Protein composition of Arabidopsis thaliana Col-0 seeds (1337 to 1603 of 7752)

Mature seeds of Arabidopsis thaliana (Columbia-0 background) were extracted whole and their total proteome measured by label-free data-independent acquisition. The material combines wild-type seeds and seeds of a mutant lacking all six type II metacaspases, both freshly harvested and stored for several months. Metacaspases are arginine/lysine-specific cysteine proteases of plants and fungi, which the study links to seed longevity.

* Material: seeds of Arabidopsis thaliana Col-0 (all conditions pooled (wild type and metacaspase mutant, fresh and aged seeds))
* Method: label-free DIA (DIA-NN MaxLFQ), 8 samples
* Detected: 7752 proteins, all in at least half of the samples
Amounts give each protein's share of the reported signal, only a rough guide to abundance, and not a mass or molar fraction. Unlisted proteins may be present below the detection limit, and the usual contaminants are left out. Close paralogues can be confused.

* LCAT3 Phospholipase A(1) LCAT3 [61 ppm]
* NRS/ER Bifunctional dTDP-4-dehydrorhamnose 3,5-epimerase/dTDP-4-dehydrorhamnose reductase [61 ppm]
* RPL18B Large ribosomal subunit protein eL18y [61 ppm]
* RPS15AD Small ribosomal subunit protein uS8x [61 ppm]
* NQR ARP protein (REF) [61 ppm]
* RABG3E Ras-related protein RABG3e [60 ppm]
* At3g12260 NADH dehydrogenase [ubiquinone] 1 alpha subcomplex subunit 6 [60 ppm]
* TMN1 Transmembrane 9 superfamily member 1 [60 ppm]
* PIP1.4 Probable aquaporin PIP1-4 [60 ppm]
* At3g03100 Probable NADH dehydrogenase [ubiquinone] 1 alpha subcomplex subunit 12 [60 ppm]
* At4g39680 SAP domain-containing protein [60 ppm]
* AIG2LB AIG2-like protein B [60 ppm]
* GSTU24 Glutathione S-transferase U24 [60 ppm]
* At4g38370 Phosphoglycerate mutase family protein [60 ppm]
* PECT1 Ethanolamine-phosphate cytidylyltransferase [60 ppm]
* At1g09620 Leucine--tRNA ligase, cytoplasmic [60 ppm]
* CYP21-4 Peptidyl-prolyl cis-trans isomerase CYP21-4 [60 ppm]
* At4g21105 Cytochrome-c oxidase/ electron carrier [60 ppm]
* GBPL3 Guanylate-binding family protein [60 ppm]
* At4g11040 Probable protein phosphatase 2C 54 [60 ppm]
* GLDP1 Glycine dehydrogenase (decarboxylating) 1, mitochondrial [60 ppm]
* At4g01410 At4g01410 [60 ppm]
* SCPL29 Serine carboxypeptidase-like 29 [60 ppm]
* CYP71A26 Cytochrome P450 71A26 [60 ppm]
* CYP89A9 Cytochrome P450 89A9 [60 ppm]
* DMP2 Protein DMP2 [60 ppm]
* DRG3 Developmentally-regulated G-protein 3 [60 ppm]
* LEA18 Late embryogenesis abundant protein 18 [60 ppm]
* CAC3 Acetyl-coenzyme A carboxylase carboxyl transferase subunit alpha, chloroplastic [59 ppm]
* CARB Carbamoyl phosphate synthase arginine-specific large chain, chloroplastic [59 ppm]
* RER3 Protein RETICULATA-RELATED 3, chloroplastic [59 ppm]
* At5g13850 Nascent polypeptide-associated complex subunit alpha-like protein 3 [59 ppm]
* AHL9 AT-hook motif nuclear-localized protein 9 [59 ppm]
* At1g05350 Ubiquitin-like modifier-activating enzyme 5 [59 ppm]
* rps4 Small ribosomal subunit protein uS4c [59 ppm]
* At1g03030 At1g03030 [59 ppm]
* ACT11 Actin-11 [59 ppm]
* At5g45160 Protein ROOT HAIR DEFECTIVE 3 homolog 2 [59 ppm]
* At2g40600 Appr-1-p processing enzyme family protein [59 ppm]
* EXLA1 Expansin-like A1 [59 ppm]
* RH12 DEAD-box ATP-dependent RNA helicase 12 [59 ppm]
* At4g14100 Uncharacterized protein At4g14100 [59 ppm]
* DRP1A Phragmoplastin DRP1A [59 ppm]
* At5g53850 Probable bifunctional methylthioribulose-1-phosphate dehydratase/enolase-phosphatase E1 [59 ppm]
* UBP14 Ubiquitin carboxyl-terminal hydrolase 14 [59 ppm]
* CFBP1 Fructose-1,6-bisphosphatase 1, chloroplastic [58 ppm]
* PYD3 Beta-ureidopropionase [58 ppm]
* At2g24580 Probable sarcosine oxidase [58 ppm]
* GDI2 Guanosine nucleotide diphosphate dissociation inhibitor 2 [58 ppm]
* CLPR3 ATP-dependent Clp protease proteolytic subunit-related protein 3, chloroplastic [58 ppm]
* RHM1 Trifunctional UDP-glucose 4,6-dehydratase/UDP-4-keto-6-deoxy-D-glucose 3,5-epimerase/UDP-4-keto-L-rhamnose-reductase RHM1 [58 ppm]
* T22P22_200 At5g11810 [58 ppm]
* LACS9 Long chain acyl-CoA synthetase 9, chloroplastic [58 ppm]
* DRT102 DNA damage-repair/toleration protein DRT102 [58 ppm]
* TS1 Threonine synthase 1, chloroplastic [58 ppm]
* At1g32220 Uncharacterized protein At1g32220, chloroplastic [58 ppm]
* FQR1 NAD(P)H dehydrogenase (quinone) FQR1 [58 ppm]
* PLP3 Patatin-like protein 3 [58 ppm]
* RABF1 Ras-related protein RABF1 [58 ppm]
* NOP5-2 Probable nucleolar protein 5-2 [58 ppm]
* LEA26 At2g44060 [58 ppm]
* UEV1C Ubiquitin-conjugating enzyme E2 variant 1C [58 ppm]
* AAC2 ADP,ATP carrier protein 2, mitochondrial [58 ppm]
* MSI4 WD-40 repeat-containing protein MSI4 [58 ppm]
* HCF136 Photosystem II stability/assembly factor HCF136, chloroplastic [58 ppm]
* EXPA4 Expansin-A4 [57 ppm]
* RTNLB4 Reticulon-like protein B4 [57 ppm]
* PSAE2 Photosystem I reaction center subunit IV B, chloroplastic [57 ppm]
* At2g25280 AmmeMemoRadiSam system protein B [57 ppm]
* At4g31340 AT4G31340 protein [57 ppm]
* At1g14170 At1g14170 [57 ppm]
* At3g14920 Peptide-N4-(N-acetyl-beta-glucosaminyl)asparagine amidase A protein [57 ppm]
* APXS L-ascorbate peroxidase S, chloroplastic/mitochondrial [57 ppm]
* At3g04600 Tryptophan--tRNA ligase, cytoplasmic [57 ppm]
* COQ6 Ubiquinone biosynthesis monooxygenase COQ6, mitochondrial [57 ppm]
* CYP19-4 Peptidyl-prolyl cis-trans isomerase CYP19-4 [57 ppm]
* At5g16450 Putative 4-hydroxy-4-methyl-2-oxoglutarate aldolase 2 [57 ppm]
* At2g05830 Methylthioribose-1-phosphate isomerase [57 ppm]
* FKBP12 Peptidyl-prolyl cis-trans isomerase FKBP12 [57 ppm]
* At5g49555 Pyridine nucleotide-disulfide oxidoreductase domain-containing protein 2 [57 ppm]
* PXG3 Probable peroxygenase 3 [57 ppm]
* At5g11770 NADH dehydrogenase [ubiquinone] iron-sulfur protein 7, mitochondrial [57 ppm]
* CRWN1 Protein CROWDED NUCLEI 1 [57 ppm]
* BGAL9 Beta-galactosidase 9 [57 ppm]
* STL2P SEC12-like protein 2 [56 ppm]
* BCE2 Lipoamide acyltransferase component of branched-chain alpha-keto acid dehydrogenase complex, mitochondrial [56 ppm]
* HISN4 Imidazole glycerol phosphate synthase hisHF, chloroplastic [56 ppm]
* PP2A4 Serine/threonine-protein phosphatase PP2A-4 catalytic subunit [56 ppm]
* At1g21680 DPP6 N-terminal domain-like protein [56 ppm]
* ChlADR2 NADPH-dependent aldehyde reductase 2, chloroplastic [56 ppm]
* PAD1 Proteasome subunit alpha type-7-A [56 ppm]
* SIR Assimilatory sulfite reductase (ferredoxin), chloroplastic [56 ppm]
* EIF2B Eukaryotic translation initiation factor 2 subunit beta [56 ppm]
* FAB2 Stearoyl-[acyl-carrier-protein] 9-desaturase 7, chloroplastic [56 ppm]
* HAOX1 (S)-2-hydroxy-acid oxidase [56 ppm]
* At2g30620 Histone H1.2 [56 ppm]
* DRP3A Dynamin-related protein 3A [56 ppm]
* TSB2 Tryptophan synthase beta chain 2, chloroplastic [56 ppm]
* QCR9 Cytochrome b-c1 complex subunit 9, mitochondrial [56 ppm]
* NTF2 Nuclear transport factor 2 [56 ppm]
* AAE5 Probable acyl-activating enzyme 5, peroxisomal [56 ppm]
* FRS12 Protein FAR1-RELATED SEQUENCE 12 [56 ppm]
* F7A7.17 Light-inducible protein ATLS1 [56 ppm]
* HEL Hevein-like preproprotein [56 ppm]
* At1g03680 Thioredoxin M1, chloroplastic [55 ppm]
* TIF3D1 Eukaryotic translation initiation factor 3 subunit D [55 ppm]
* CID11 Polyadenylate-binding protein-interacting protein 11 [55 ppm]
* FBA1 Fructose-bisphosphate aldolase 1, chloroplastic [55 ppm]
* MPC1 Mitochondrial pyruvate carrier 1 [55 ppm]
* BCHA2 BEACH domain-containing protein A2 [55 ppm]
* At5g61970 Signal recognition particle subunit SRP68 [55 ppm]
* TWN2 Valine--tRNA ligase, mitochondrial 1 [55 ppm]
* T29H11_70 Alpha/beta-Hydrolases superfamily protein [55 ppm]
* TOC34 Translocase of chloroplast 34, chloroplastic [55 ppm]
* RPL34A Large ribosomal subunit protein eL34z [55 ppm]
* At5g08180 H/ACA ribonucleoprotein complex subunit 2-like protein [55 ppm]
* WHY3 Single-stranded DNA-binding protein WHY3, chloroplastic [55 ppm]
* IDH5 Isocitrate dehydrogenase [NAD] catalytic subunit 5, mitochondrial [55 ppm]
* HOP3 Hsp70-Hsp90 organizing protein 3 [55 ppm]
* PCP Small nuclear ribonucleoprotein E [55 ppm]
* At5g38830 Cysteine--tRNA ligase 2, cytoplasmic [55 ppm]
* SNX2A Sorting nexin 2A [55 ppm]
* RFNR1 Ferredoxin--NADP reductase, root isozyme 1, chloroplastic [55 ppm]
* At4g16800 Probable enoyl-CoA hydratase 2, mitochondrial [54 ppm]
* ADG2 Glucose-1-phosphate adenylyltransferase large subunit 1, chloroplastic [54 ppm]
* MAGO Protein mago nashi homolog [54 ppm]
* TRXM2 Thioredoxin M2, chloroplastic [54 ppm]
* ABA2 Xanthoxin dehydrogenase [54 ppm]
* CFIS2 Pre-mRNA cleavage factor Im 25 kDa subunit 2 [54 ppm]
* RPL18 Large ribosomal subunit protein uL18c [54 ppm]
* BCCP2 Biotin carboxyl carrier protein of acetyl-CoA carboxylase 2, chloroplastic [54 ppm]
* PME3 Pectinesterase/pectinesterase inhibitor 3 [54 ppm]
* At4g34480 Glucan endo-1,3-beta-glucosidase 7 [54 ppm]
* RPL14A Large ribosomal subunit protein eL14z [54 ppm]
* At3g15290 3-hydroxyacyl-CoA dehydrogenase family protein [54 ppm]
* At2g21820 At2g21820 [54 ppm]
* UGGT UDP-glucose:glycoprotein glucosyltransferase [54 ppm]
* PVA11 Vesicle-associated protein 1-1 [54 ppm]
* NSF Vesicle-fusing ATPase [54 ppm]
* HISN8 Histidinol dehydrogenase, chloroplastic [54 ppm]
* RPL37B Large ribosomal subunit protein eL37y [54 ppm]
* SMD3B Small nuclear ribonucleoprotein SmD3b [54 ppm]
* GPT1 Glucose-6-phosphate/phosphate translocator 1, chloroplastic [54 ppm]
* CYP51G1 Sterol 14-demethylase [53 ppm]
* At5g45310 AT5g45310/K9E15_9 [53 ppm]
* OEP24B Outer envelope pore protein 24B, chloroplastic [53 ppm]
* At1g65020 At1g65020 [53 ppm]
* AMPD AMP deaminase [53 ppm]
* MS2 5-methyltetrahydropteroyltriglutamate--homocysteine methyltransferase 2 [53 ppm]
* TOM9-2 Mitochondrial import receptor subunit TOM9-2 [53 ppm]
* At4g29680 Alkaline-phosphatase-like family protein [53 ppm]
* GRXC2 Glutaredoxin-C2 [53 ppm]
* AP4M AP-4 complex subunit mu [53 ppm]
* PDIL1-6 Protein disulfide isomerase-like 1-6 [53 ppm]
* ARL8C ADP-ribosylation factor-like protein 8c [53 ppm]
* FKBP13 Peptidyl-prolyl cis-trans isomerase FKBP13, chloroplastic [53 ppm]
* PER36 Peroxidase 36 [53 ppm]
* At1g67350 At1g67350 [53 ppm]
* CYP89A5 Cytochrome P450, family 89, subfamily A, polypeptide 5 [53 ppm]
* At2g18330 AAA-type ATPase family protein [53 ppm]
* PHS1 Alpha-glucan phosphorylase 1 [53 ppm]
* PDIL2-2 Protein disulfide-isomerase like 2-2 [53 ppm]
* At3g08943 ARM repeat superfamily protein [53 ppm]
* GLX2-4 Probable hydroxyacylglutathione hydrolase 2, chloroplastic [53 ppm]
* PRP19B Pre-mRNA-processing factor 19 homolog 2 [53 ppm]
* At4g29490 Xaa-Pro dipeptidase [53 ppm]
* AHG1 Probable protein phosphatase 2C 75 [53 ppm]
* FYPP3 Phytochrome-associated serine/threonine-protein phosphatase 3 [53 ppm]
* VDAC4 Mitochondrial outer membrane protein porin 4 [52 ppm]
* TRN1 Transportin-1 [52 ppm]
* SAP130A/SAP130B Spliceosome-associated protein 130 A [52 ppm]
* At5g44380 Berberine bridge enzyme-like 24 [52 ppm]
* At1g09490 At1g09490/F14J9_15 [52 ppm]
* At1g32710 Putative cytochrome c oxidase subunit 6b-like [52 ppm]
* MRSA2 Peptide methionine sulfoxide reductase A2 [52 ppm]
* DRP2B Dynamin-2B [52 ppm]
* AVPL1 Pyrophosphate-energized membrane proton pump 2 [52 ppm]
* PDH-E1 BETA Pyruvate dehydrogenase E1 component subunit beta-2, chloroplastic [52 ppm]
* ACP2 Acyl carrier protein 2, chloroplastic [52 ppm]
* RH37 DEAD-box ATP-dependent RNA helicase 37 [52 ppm]
* EMB1144 Chorismate synthase, chloroplastic [52 ppm]
* At3g02740 Eukaryotic aspartyl protease family protein [52 ppm]
* PVA12 Vesicle-associated protein 1-2 [52 ppm]
* IDH1 Isocitrate dehydrogenase [NAD] regulatory subunit 1, mitochondrial [52 ppm]
* PSAT1 Phosphoserine aminotransferase 1, chloroplastic [52 ppm]
* CUL1 Cullin-1 [52 ppm]
* CYP706A4 Cytochrome P450, family 706, subfamily A, polypeptide 4 [52 ppm]
* At2g24280 Alpha/beta-Hydrolases superfamily protein [52 ppm]
* NBP35 Cytosolic Fe-S cluster assembly factor NBP35 [51 ppm]
* At5g10920 Argininosuccinate lyase, chloroplastic [51 ppm]
* At1g31730 AP-4 complex subunit epsilon [51 ppm]
* BRN1 RNA-binding protein BRN1 [51 ppm]
* METK4 S-adenosylmethionine synthase 4 [51 ppm]
* At3g15020 Malate dehydrogenase 2, mitochondrial [51 ppm]
* At1g67680 Signal recognition particle subunit SRP72 [51 ppm]
* At1g05150 Uncharacterized TPR repeat-containing protein At1g05150 [51 ppm]
* ORP3C Oxysterol-binding protein-related protein 3C [51 ppm]
* GSTF7 Glutathione S-transferase F7 [51 ppm]
* SRP-54C Signal recognition particle subunit SRP54 3 [51 ppm]
* EMB2742 CTP synthase [51 ppm]
* CP31A 31 kDa ribonucleoprotein, chloroplastic [51 ppm]
* EIF(ISO)4E Eukaryotic translation initiation factor isoform 4E [51 ppm]
* At5g14590 Isocitrate dehydrogenase [NADP], chloroplastic/mitochondrial [51 ppm]
* XDH1 Xanthine dehydrogenase 1 [51 ppm]
* At1g53070 Lectin-like protein At1g53070 [51 ppm]
* OVA9 Glutamine--tRNA ligase, cytoplasmic [51 ppm]
* At4g23560 Endoglucanase 20 [51 ppm]
* GLO3 Peroxisomal (S)-2-hydroxyacid oxidase GLO3 [51 ppm]
* AAO4 Aldehyde oxidase 4 [51 ppm]
* petC Cytochrome b6-f complex iron-sulfur subunit, chloroplastic [51 ppm]
* At4g29480 AT4g29480/F17A13_300 [51 ppm]
* AXS1 UDP-D-apiose/UDP-D-xylose synthase 1 [51 ppm]
* At3g02730 Thioredoxin F1, chloroplastic [51 ppm]
* VPS35C Vacuolar protein sorting-associated protein 35C [50 ppm]
* DELTA-OAT Ornithine aminotransferase, mitochondrial [50 ppm]
* At2g36580 Pyruvate kinase [50 ppm]
* PIMT2 Protein-L-isoaspartate O-methyltransferase 2 [50 ppm]
* GLDH L-galactono-1,4-lactone dehydrogenase, mitochondrial [50 ppm]
* psaB Photosystem I P700 chlorophyll a apoprotein A2 [50 ppm]
* CYP71B10 Cytochrome P450 71B10 [50 ppm]
* UGT78D1 Flavonol-3-O-rhamnosyltransferase [50 ppm]
* SEC24A Protein transport protein SEC24 A [50 ppm]
* At1g65270 ER membrane protein complex subunit 10 [50 ppm]
* PGIP1 Polygalacturonase inhibitor 1 [50 ppm]
* At2g34160 Uncharacterized protein At2g34160 [50 ppm]
* HDT3 Histone deacetylase HDT3 [50 ppm]
* ARFC1 ADP-ribosylation factor C1 [50 ppm]
* rpl2-A Large ribosomal subunit protein uL2cz/uL2cy [50 ppm]
* PBB2 Proteasome subunit beta type-7-B [50 ppm]
* BGAL8 Beta-galactosidase 8 [50 ppm]
* At3g08740 Elongation factor P (EF-P) family protein [50 ppm]
* At5g23400 Disease resistance protein-like [50 ppm]
* CPN60B2 Chaperonin 60 subunit beta 2, chloroplastic [50 ppm]
* TIF3K1 Eukaryotic translation initiation factor 3 subunit K [50 ppm]
* NTR1 Thioredoxin reductase 1, mitochondrial [50 ppm]
* TUBB7 Tubulin beta-7 chain [50 ppm]
* NAA15 N-terminal acetyltransferase A complex auxiliary subunit NAA15 [49 ppm]
* GOLS2 Galactinol synthase 2 [49 ppm]
* HCAR 7-hydroxymethyl chlorophyll a reductase, chloroplastic [49 ppm]
* GNAT8 GCN5-related N-acetyltransferase 8 [49 ppm]
* PURA Adenylosuccinate synthetase, chloroplastic [49 ppm]
* BXL6 Probable beta-D-xylosidase 6 [49 ppm]
* AILP1 Aluminum induced protein with YGL and LRDR motifs [49 ppm]
* FTIP3 FT-interacting protein 3 [49 ppm]
* ABH1 Nuclear cap-binding protein subunit 1 [49 ppm]
* GLXI-LIKE Lactoylglutathione lyase / glyoxalase I family protein [49 ppm]
* MBK5.16 Pyruvate kinase [49 ppm]
* At5g08460 GDSL esterase/lipase At5g08460 [49 ppm]
* DER1 Derlin-1 [49 ppm]
* DL4005W Dynein light chain [49 ppm]
* PHS2 Alpha-glucan phosphorylase 2, cytosolic [49 ppm]
* HMGB1 High mobility group B protein 1 [49 ppm]
* T18D12_110 Initiation factor 4F subunit (DUF1350) [49 ppm]
* At5g15320 ATP synthase E chain [49 ppm]
* UBP1C Oligouridylate-binding protein 1C [49 ppm]
* VHA-B2 V-type proton ATPase subunit B2 [49 ppm]
* SKS1 Monocopper oxidase-like protein SKS1 [49 ppm]
* DIT1 Dicarboxylate transporter 1, chloroplastic [49 ppm]
* GDPD5 Glycerophosphodiester phosphodiesterase GDPD5 [49 ppm]
* CYP98A3 Cytochrome P450 98A3 [49 ppm]
* OBAP2B Oil body-associated protein 2B [49 ppm]
* AAE2 Isovalerate--CoA ligase AAE2 [49 ppm]
* CYTC-2 Cytochrome c-2 [49 ppm]
* NAT6 Nucleobase-ascorbate transporter 6 [49 ppm]
* RIN1 RuvB-like protein 1 [49 ppm]
* GILT Gamma-interferon-responsive lysosomal thiol protein [49 ppm]
* At1g27530 Ubiquitin-fold modifier-conjugating enzyme 1 [48 ppm]